Homo sapiens RASD2 (GTP-binding protein Rhes)

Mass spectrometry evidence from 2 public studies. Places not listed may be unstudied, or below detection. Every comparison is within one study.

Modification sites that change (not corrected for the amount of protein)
S205 phosphorylation (Q96D21): 10% serum (10 min) vs untreated — human ML-1 cells — 1.7× higher (n=4)
S239 phosphorylation (Q96D21): vvDD-IL2 vaccinia virus infection vs mock — human PANC-1 pancreatic carcinoma cells — 2.4× lower (n=4)
S6 phosphorylation (Q96D21): 10% serum (10 min) vs untreated — human ML-1 cells — 2.1× higher (n=4)